Caenorhabditis elegans C2H2-type domain-containing protein (lin-38)

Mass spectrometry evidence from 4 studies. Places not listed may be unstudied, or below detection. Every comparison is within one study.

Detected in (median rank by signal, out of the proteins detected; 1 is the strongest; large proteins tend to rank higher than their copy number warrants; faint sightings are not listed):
whole organism  no. 2900 of 5200 (2 studies, 2400 to 3300)
whole animal  no. 3500 of 6000 (1 study)

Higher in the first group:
insoluble fraction of lysate from non-synchronized hsp-17 deletion Caenorhabditis elegans heated at 37 °C | added Sip1 vs no added chaperone | 2.9x (n=4)

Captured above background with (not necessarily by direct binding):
streptavidin pull-downs from Caenorhabditis elegans worms | UFD-3 TurboID pull-down vs no TurboID control | quantified only in UFD-3 TurboID (n=3)
antiserum co-immunoprecipitations from lysate of mixed-stage Caenorhabditis elegans worms | Sip1 pull-down vs pre-immune serum control, at 37 °C | 3.4x (n=3)
antiserum co-immunoprecipitations from lysate of mixed-stage Caenorhabditis elegans worms | Hsp16.2 pull-down vs pre-immune serum control, at 37 °C | 2.7x (n=3)